**Citrobacter rodentium ppa (Inorganic pyrophosphatase)**

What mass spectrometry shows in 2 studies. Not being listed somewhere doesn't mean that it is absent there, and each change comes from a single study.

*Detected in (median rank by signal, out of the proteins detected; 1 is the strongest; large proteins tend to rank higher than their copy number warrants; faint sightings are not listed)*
  colon epithelium (Mus musculus with Citrobacter rodentium); no. 3500 of 6300 (1 study)

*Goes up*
  EpCAM+ colonic epithelial cells sorted from distal colon of C57BL/6 mice | wild-type C. rodentium-attached cells (6 dpi) vs uninfected | 21× (n=3)
  EpCAM+ colonic epithelial cells sorted from distal colon of C57BL/6 mice | CRM12 C. rodentium-attached cells (6 dpi) vs uninfected | 6.8× (n=3)
  EpCAM+ colonic epithelial cells sorted from distal colon of C57BL/6 mice | C. rodentium-attached vs non-attached cells, wild-type infection at 6 dpi | 8× (n=3)
  EpCAM+ colonic epithelial cells sorted from distal colon of C57BL/6 mice | C. rodentium-attached vs non-attached cells, CRM12 infection at 6 dpi | 4.5× (n=3)